# Macaca mulatta ATP5IF1 – ATPase inhibitor, mitochondrial

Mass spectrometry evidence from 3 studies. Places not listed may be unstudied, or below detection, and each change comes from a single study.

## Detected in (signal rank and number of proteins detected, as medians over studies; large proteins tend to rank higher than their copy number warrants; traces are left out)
entorhinal cortex [rank 250 of 1300 (1 study)]
primary visual cortex [rank 360 of 1200 (1 study)]
seminal plasma [rank 820 of 1600 (1 study)]

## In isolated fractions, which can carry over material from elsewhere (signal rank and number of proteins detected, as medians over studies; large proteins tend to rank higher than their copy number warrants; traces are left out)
prefrontal cortex, heat-stable fraction [rank 7 of 1200 (1 study)]